# Trypanosoma brucei H2F2 REH2-associated factor 2

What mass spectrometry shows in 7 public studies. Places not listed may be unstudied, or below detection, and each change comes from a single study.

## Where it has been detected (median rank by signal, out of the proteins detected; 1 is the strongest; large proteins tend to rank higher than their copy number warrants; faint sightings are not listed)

  cultured cells  rank 1600 of 3600 (5 studies, 920 to 2200)
  bloodstream form  rank 2200 of 3900 (1 study)
  bloodstream-form parasites (Trypanosoma brucei brucei with Mus musculus)  rank 3200 of 5300 (1 study)